HexCer 18:1;O2/21:0

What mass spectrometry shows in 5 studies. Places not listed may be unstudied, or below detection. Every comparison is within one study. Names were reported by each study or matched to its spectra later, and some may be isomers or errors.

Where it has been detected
liver (Mus musculus): 2 studies
superior frontal white matter (Homo sapiens): 1 study
superior parietal grey matter (Homo sapiens): 1 study
superior parietal white matter (Homo sapiens): 1 study
liver tumor (Mus musculus): 1 study
mPDAC1 cells (Mus musculus): 1 study
pancreatic cancer cells (Mus musculus): 1 study
brain (Mus musculus): 1 study

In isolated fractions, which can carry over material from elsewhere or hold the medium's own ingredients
skeletal muscle, mitochondria (Mus musculus): 1 study

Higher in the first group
KrasG12D; Trp53-null mouse pancreatic ductal adenocarcinoma cells (mPDAC1) cultured in RPMI-1640 | lipid-depleted vs lipid-replete serum, in RPMI | 1.8× (n=3)

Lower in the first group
liver tumors of male Alb-Cre mice aged 18 months vs livers of male Alb-Cre mice aged 18 months | SART1 knockout liver tumors vs wild type liver, at 18 months | 4.1× (n=3)